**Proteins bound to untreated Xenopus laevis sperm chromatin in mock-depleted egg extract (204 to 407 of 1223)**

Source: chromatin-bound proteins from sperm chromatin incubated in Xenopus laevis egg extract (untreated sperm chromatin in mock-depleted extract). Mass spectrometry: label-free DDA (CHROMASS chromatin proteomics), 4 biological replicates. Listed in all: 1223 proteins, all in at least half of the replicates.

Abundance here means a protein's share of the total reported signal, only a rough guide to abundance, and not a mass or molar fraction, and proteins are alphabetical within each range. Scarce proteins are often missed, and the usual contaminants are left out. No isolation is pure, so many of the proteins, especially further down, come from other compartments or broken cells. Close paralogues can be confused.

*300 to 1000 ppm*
{"symbol": "actb", "name": "Actin, cytoplasmic 1"}
{"symbol": "aptx.L", "name": "Aprataxin"}
{"symbol": "arid2.L", "name": "AT-rich interactive domain-containing protein 2 isoform X2"}
{"symbol": "asf1ab", "name": "Histone chaperone asf1a-B"}
{"symbol": "atm", "name": "Non-specific serine/threonine protein kinase"}
{"symbol": "atrip", "name": "Atrip protein"}
{"symbol": "aurka-a", "name": "Aurora kinase A-A"}
{"symbol": "baz1b.L", "name": "tyrosine-protein kinase BAZ1B"}
{"symbol": "BRCA1", "name": "RING-type E3 ubiquitin transferase BRCA1"}
{"symbol": "brd7", "name": "BRD7 protein"}
{"symbol": "cbx5", "name": "Cbx5-prov protein"}
{"symbol": "ccnh-A", "name": "Cyclin-H"}
{"symbol": "cdca9", "name": "Borealin-2"}
{"symbol": "cdk2ap1.L", "name": "Cyclin-dependent kinase 2-associated protein"}
{"symbol": "cdk7", "name": "Cyclin-dependent kinase 7"}
{"symbol": "cdk9-a", "name": "Cyclin-dependent kinase 9-A"}
{"symbol": "ctbp2", "name": "C-terminal-binding protein 2"}
{"symbol": "cyp", "name": "Peptidyl-prolyl cis-trans isomerase"}
{"symbol": "dhx15.S", "name": "RNA helicase"}
{"symbol": "dnaja2", "name": "DnaJ heat shock protein family (Hsp40) member A2 L homeolog"}
{"symbol": "ercc1", "name": "excision repair cross-complementing 1 isoform X1"}
{"symbol": "ercc6l.L", "name": "DNA excision repair protein ERCC-6-like"}
{"symbol": "erh", "name": "Enhancer of rudimentary homolog"}
{"symbol": "ewsr1.L", "name": "RNA-binding protein EWS isoform X2"}
{"symbol": "fancf", "name": "FA complementation group F L homeolog isoform X1"}
{"symbol": "gapdh", "name": "Glyceraldehyde-3-phosphate dehydrogenase"}
{"symbol": "gatad2a", "name": "GATA zinc finger domain containing 2A L homeolog"}
{"symbol": "gtf2h3.L", "name": "General transcription factor IIH subunit 3"}
{"symbol": "gtf2h4", "name": "General transcription factor IIH subunit 4"}
{"symbol": "hira.L", "name": "Protein HIRA"}
{"symbol": "hirip3.S", "name": "HIRA-interacting protein 3"}
{"symbol": "incenp-a", "name": "Inner centromere protein A"}
{"symbol": "inip", "name": "SOSS complex subunit C"}
{"symbol": "ints10.L", "name": "Integrator complex subunit 10"}
{"symbol": "ints14.S", "name": "Integrator complex subunit 14"}
{"symbol": "ints2.S", "name": "integrator complex subunit 2 S homeolog isoform X1"}
{"symbol": "ints5.L", "name": "integrator complex subunit 5"}
{"symbol": "ints7", "name": "Integrator complex subunit 7"}
{"symbol": "ints8", "name": "Integrator complex subunit 8"}
{"symbol": "ints9", "name": "Integrator complex subunit 9"}
{"symbol": "kdm1a.S", "name": "LSD1"}
{"symbol": "kpna2.L", "name": "Importin subunit alpha"}
{"symbol": "krt19", "name": "MGC83069 protein"}
{"symbol": "ldhb/ldhc/ldha", "name": "L-lactate dehydrogenase B chain"}
{"symbol": "lig1.L", "name": "DNA ligase"}
{"symbol": "LOC100036984", "name": "General transcription and DNA repair factor IIH helicase subunit XPB"}
{"symbol": "LOC100037080", "name": "40S ribosomal protein SA"}
{"symbol": "LOC100158391", "name": "LOC100158391 protein"}
{"symbol": "LOC100158416", "name": "LOC100158416 protein"}
{"symbol": "LOC108697348", "name": "DNA helicase"}
{"symbol": "LOC108698239", "name": "protein SCAI"}
{"symbol": "LOC108708145", "name": "Fanconi anemia group E protein isoform X2"}
{"symbol": "LOC108709624", "name": "histone-binding protein RBBP7 isoform X2"}
{"symbol": "LOC108716102", "name": "heat shock protein HSP 90-beta isoform X1"}
{"symbol": "LOC108717099", "name": "rootletin"}
{"symbol": "LOC108717969", "name": "CASP8-associated protein 2 isoform X5"}
{"symbol": "LOC397931", "name": "Tubulin alpha chain"}
{"symbol": "LOC495429", "name": "protein polybromo-1"}
{"symbol": "MBD3", "name": "Methyl-CpG binding protein MBD3"}
{"symbol": "med14.L", "name": "Mediator of RNA polymerase II transcription subunit 14"}
{"symbol": "med17", "name": "Mediator of RNA polymerase II transcription subunit 17"}
{"symbol": "med23", "name": "Mediator of RNA polymerase II transcription subunit 23"}
{"symbol": "MGC132155", "name": "MGC132155 protein"}
{"symbol": "MGC52578", "name": "MGC52578 protein"}
{"symbol": "MGC82602", "name": "MGC82602 protein"}
{"symbol": "mideas.L", "name": "mitotic deacetylase-associated SANT domain protein isoform X2"}
{"symbol": "mier2.S", "name": "mesoderm induction early response protein 2 isoform X2"}
{"symbol": "msh2.L", "name": "DNA mismatch repair protein"}
{"symbol": "msh6", "name": "DNA mismatch repair protein"}
{"symbol": "Mta2", "name": "Mta2 protein"}
{"symbol": "ncl", "name": "Nucleolin"}
{"symbol": "nup205", "name": "MGC83295 protein"}
{"symbol": "nup50.L", "name": "Nuclear pore complex protein Nup50"}
{"symbol": "nup93", "name": "Nuclear pore complex protein Nup93"}
{"symbol": "p54nrb", "name": "54 kD nuclear RNA-binding protein"}
{"symbol": "pds5b-b", "name": "Sister chromatid cohesion protein PDS5 homolog B-B"}
{"symbol": "phf10", "name": "PHD finger protein 10"}
{"symbol": "pkm.L", "name": "Pyruvate kinase"}
{"symbol": "plk1.L", "name": "Serine/threonine-protein kinase PLK"}
{"symbol": "pnkp", "name": "LOC100137702 protein"}
{"symbol": "polb", "name": "DNA polymerase beta"}
{"symbol": "pold1.L", "name": "DNA polymerase"}
{"symbol": "ppp1cc-b/ppp1cc-a", "name": "Serine/threonine-protein phosphatase PP1-gamma catalytic subunit B"}
{"symbol": "ppp2ca.S", "name": "Serine/threonine-protein phosphatase"}
{"symbol": "prpf6", "name": "Pre-mRNA-processing factor 6"}
{"symbol": "PSIP1", "name": "PC4 and SFRS1 interacting protein 1 L homeolog isoform X2"}
{"symbol": "rad21", "name": "LOC503676 protein"}
{"symbol": "RAD26", "name": "ATR interacting protein L homeolog isoform X2"}
{"symbol": "rad51-a", "name": "DNA repair protein RAD51 homolog A"}
{"symbol": "Rae1/Gle2", "name": "Rae1 protein homolog"}
{"symbol": "rbbp8", "name": "DNA endonuclease RBBP8"}
{"symbol": "rcc1", "name": "Regulator of chromosome condensation"}
{"symbol": "recql", "name": "ATP-dependent DNA helicase"}
{"symbol": "req-a", "name": "Zinc finger protein ubi-d4 A"}
{"symbol": "setdb1.S", "name": "histone-lysine N-methyltransferase SETDB1-like isoform X2"}
{"symbol": "sf3b3.L", "name": "splicing factor 3B subunit 3"}
{"symbol": "sfpq.S", "name": "splicing factor, proline- and glutamine-rich isoform X1"}
{"symbol": "smarca5.L", "name": "SWI/SNF-related matrix-associated actin-dependent regulator of chromatin subfamily A member 5"}
{"symbol": "smarcal1", "name": "SWI/SNF-related matrix-associated actin-dependent regulator of chromatin subfamily A-like protein 1"}
{"symbol": "smarcd3", "name": "SWI/SNF related, matrix associated, actin dependent regulator of chromatin, subfamily d, member 3 S homeolog isoform X1"}
{"symbol": "ss18", "name": "protein SSXT isoform X3"}
{"symbol": "sumo1-a", "name": "Small ubiquitin-related modifier 1-A"}
{"symbol": "tcof1.S", "name": "Treacher Collins-Franceschetti syndrome 1 S homeolog isoform X9"}
{"symbol": "tpr", "name": "Nucleoprotein TPR"}
{"symbol": "trim28.S", "name": "transcription intermediary factor 1-beta isoform X2"}
{"symbol": "tuba1c.S", "name": "Tubulin alpha chain"}
{"symbol": "tubb4b.S", "name": "Tubulin beta chain"}
{"symbol": "ube2i", "name": "SUMO-conjugating enzyme UBC9"}
{"symbol": "ubtf-b", "name": "Nucleolar transcription factor 1-B"}
{"symbol": "uhrf1.L", "name": "E3 ubiquitin-protein ligase UHRF1"}
{"symbol": "vcp", "name": "Transitional endoplasmic reticulum ATPase"}
{"symbol": "wdhd1", "name": "WD repeat and HMG-box DNA-binding protein 1"}
{"symbol": "wdr48.S", "name": "WD repeat-containing protein 48"}
{"symbol": "wdr5", "name": "WD repeat domain 5 L homeolog"}
{"symbol": "XB5867546.L", "name": "nucleoplasmin isoform X2"}
{"symbol": "Xsal-3", "name": "Xsal-3 long form"}
{"symbol": "znf318.S", "name": "zinc finger protein 318 isoform X2"}
{"symbol": "znf687.L", "name": "zinc finger protein 687"}

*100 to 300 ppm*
{"gene": "A0A1X9RKF2", "protein name": "Mediator of DNA damage checkpoint protein 1"}
{"gene": "aldoa", "protein name": "Fructose-bisphosphate aldolase"}
{"gene": "arid1b.L", "protein name": "AT-rich interactive domain-containing protein 1B isoform X7"}
{"gene": "ash2l.S", "protein name": "set1/Ash2 histone methyltransferase complex subunit ASH2 isoform X2"}
{"gene": "atad2b", "protein name": "ATPase family, AAA domain containing 2B L homeolog isoform X3"}
{"gene": "brd8.L", "protein name": "bromodomain-containing protein 8 isoform X5"}
{"gene": "calm2-b/calm2-a/calm1", "protein name": "Calmodulin-2 B"}
{"gene": "ccnt2.L", "protein name": "cyclin-T2 isoform X2"}
{"gene": "cdk2ap1", "protein name": "Cyclin-dependent kinase 2-associated protein"}
{"gene": "cdyl.L", "protein name": "chromodomain Y-like protein"}
{"gene": "cfl1-b", "protein name": "Cofilin-1-B"}
{"gene": "cul1", "protein name": "MGC115014 protein"}
{"gene": "dek.L", "protein name": "DEK proto-oncogene L homeolog"}
{"gene": "dna2", "protein name": "DNA replication ATP-dependent helicase/nuclease DNA2"}
{"gene": "dnaja1", "protein name": "DnaJ heat shock protein family (Hsp40) member A1 L homeolog"}
{"gene": "eme2.L", "protein name": "probable crossover junction endonuclease EME2"}
{"gene": "faap24.L", "protein name": "Uncharacterized protein LOC496036 isoform X1"}
{"gene": "fancg.S", "protein name": "FA complementation group G S homeolog isoform X1"}
{"gene": "fen1-a", "protein name": "Flap endonuclease 1-A"}
{"gene": "grhpr.2", "protein name": "LOC398508 protein"}
{"gene": "gstm1", "protein name": "Glutathione transferase"}
{"gene": "hist1h4d", "protein name": "Histone H4"}
{"gene": "hmg20a", "protein name": "High mobility group protein 20A"}
{"gene": "hmga2", "protein name": "MGC81571 protein"}
{"gene": "hpf1.L", "protein name": "histone PARylation factor 1"}
{"gene": "imp", "protein name": "Importin subunit alpha"}
{"gene": "ing3", "protein name": "Inhibitor of growth protein 3"}
{"gene": "ints6-a", "protein name": "Integrator complex subunit 6-A"}
{"gene": "kat5.L", "protein name": "Histone acetyltransferase"}
{"gene": "kat8.L", "protein name": "Histone acetyltransferase"}
{"gene": "kpna2", "protein name": "Importin subunit alpha-1"}
{"gene": "kpnb1", "protein name": "Importin subunit beta"}
{"gene": "krt18-b", "protein name": "Keratin, type I cytoskeletal 18-B"}
{"gene": "lima1", "protein name": "LIM domain and actin binding 1 L homeolog"}
{"gene": "lmnb3.S", "protein name": "lamin-L(III) isoform X2"}
{"gene": "LOC108696560", "protein name": "Integrator complex subunit 11"}
{"gene": "LOC108697634", "protein name": "Uncharacterized protein LOC108697634 isoform X4"}
{"gene": "LOC108703269", "protein name": "elongin-B isoform X2"}
{"gene": "LOC108708239", "protein name": "Uncharacterized protein LOC108708239"}
{"gene": "LOC108712571", "protein name": "cat eye syndrome critical region protein 2"}
{"gene": "LOC108718079", "protein name": "non-structural maintenance of chromosomes element 3 homolog"}
{"gene": "LOC397786", "protein name": "LOC397786 protein"}
{"gene": "LOC398566", "protein name": "Mediator of RNA polymerase II transcription subunit 15"}
{"gene": "LOC443618", "protein name": "Mediator of RNA polymerase II transcription subunit 1"}
{"gene": "LOC445833", "protein name": "mesoderm induction early response protein 2 isoform X1"}
{"gene": "mdh1.L", "protein name": "Malate dehydrogenase"}
{"gene": "med16", "protein name": "Mediator of RNA polymerase II transcription subunit 16"}
{"gene": "med24", "protein name": "Mediator of RNA polymerase II transcription subunit 24"}
{"gene": "MGC82636", "protein name": "Fatty acid-binding protein, adipocyte"}
{"gene": "MUS81", "protein name": "crossover junction endonuclease MUS81 isoform X1"}
{"gene": "N1", "protein name": "Histone-binding protein N1/N2"}
{"gene": "nme2", "protein name": "Nucleoside diphosphate kinase A1"}
{"gene": "npm1", "protein name": "Nucleophosmin"}
{"gene": "nsmce1", "protein name": "Non-structural maintenance of chromosomes element 1 homolog"}
{"gene": "nsmce4a", "protein name": "Non-structural maintenance of chromosomes element 4"}
{"gene": "nup214", "protein name": "nucleoporin 214 L homeolog isoform X2"}
{"gene": "nup88", "protein name": "Nup88B protein"}
{"gene": "odf2", "protein name": "Outer dense fiber protein 2"}
{"gene": "pgk1", "protein name": "Phosphoglycerate kinase"}
{"gene": "pold2", "protein name": "DNA polymerase delta subunit 2"}
{"gene": "pold3", "protein name": "DNA polymerase delta subunit 3"}
{"gene": "polr1b", "protein name": "DNA-directed RNA polymerase subunit beta"}
{"gene": "polr2e", "protein name": "DNA-directed RNA polymerase II subunit E"}
{"gene": "PRDX2", "protein name": "Peroxiredoxin 2"}
{"gene": "rcor2", "protein name": "REST corepressor 2"}
{"gene": "rmi2.L", "protein name": "recQ-mediated genome instability protein 2"}
{"gene": "rnaseh1", "protein name": "Ribonuclease H1"}
{"gene": "rpa1.S", "protein name": "Replication protein A subunit"}
{"gene": "rpl11", "protein name": "60S ribosomal protein L11"}
{"gene": "skp1", "protein name": "S-phase kinase-associated protein 1"}
{"gene": "smarce1.L", "protein name": "SWI/SNF-related matrix-associated actin-dependent regulator of chromatin subfamily E member 1"}
{"gene": "smc5", "protein name": "Structural maintenance of chromosomes protein 5"}
{"gene": "snrpn", "protein name": "Small nuclear ribonucleoprotein-associated protein"}
{"gene": "srsf2", "protein name": "Serine/arginine-rich splicing factor 2"}
{"gene": "taf9b", "protein name": "E(Y)1 protein"}
{"gene": "tceb1", "protein name": "Elongin-C"}
{"gene": "ticrr", "protein name": "Treslin"}
{"gene": "top1.2", "protein name": "DNA topoisomerase I"}
{"gene": "tpi1", "protein name": "Triosephosphate isomerase"}
{"gene": "vrk1.L", "protein name": "serine/threonine-protein kinase VRK1"}
{"gene": "wapl.S", "protein name": "wings apart-like protein homolog"}
{"gene": "wrap53.L", "protein name": "telomerase Cajal body protein 1 isoform X3"}
{"gene": "xrcc5.L", "protein name": "X-ray repair cross-complementing protein 5"}
{"gene": "yeats4", "protein name": "MGC68689 protein"}
{"gene": "ywhae", "protein name": "14-3-3 protein epsilon"}
{"gene": "zmym2.S", "protein name": "zinc finger MYM-type protein 2"}